# VIT_14s0068g02030 Mitochondrial import receptor subunit TOM20 in Vitis vinifera [D7SVQ2]

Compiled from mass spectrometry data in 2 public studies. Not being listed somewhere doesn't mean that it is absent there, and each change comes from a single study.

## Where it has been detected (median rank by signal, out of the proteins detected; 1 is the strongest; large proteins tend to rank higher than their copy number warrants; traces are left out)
• leaf petiole  #570 of 3900 (1 study)
• leaf petiole (Vitis vinifera with Grapevine red blotch virus)  #610 of 4000 (1 study)
• berry mesocarp  #650 of 1400 (1 study)
• leaf (Vitis vinifera with Grapevine red blotch virus)  #1200 of 3000 (1 study)
• leaf  #1300 of 2900 (1 study)
• young leaf  #1400 of 2400 (1 study)
• young leaf (Vitis vinifera with Grapevine red blotch virus)  #1500 of 2400 (1 study)

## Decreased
• berry mesocarp of Niagara Rosada grapevine | veraison vs pre-veraison | 1.5-fold (n=3)
• berry mesocarp of Niagara Rosada grapevine | post-veraison vs pre-veraison | 2.1-fold (n=3)